## Danio rerio fbp1 Fructose-bisphosphatase [Q6PFT1]

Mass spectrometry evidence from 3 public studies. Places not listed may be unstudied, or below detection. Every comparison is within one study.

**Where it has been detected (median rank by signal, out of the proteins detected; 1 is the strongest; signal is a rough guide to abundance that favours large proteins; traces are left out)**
liver; rank 940 of 5200 (1 study)
embryo; rank 1800 of 7700 (1 study)
larva; rank 1800 of 6000 (1 study)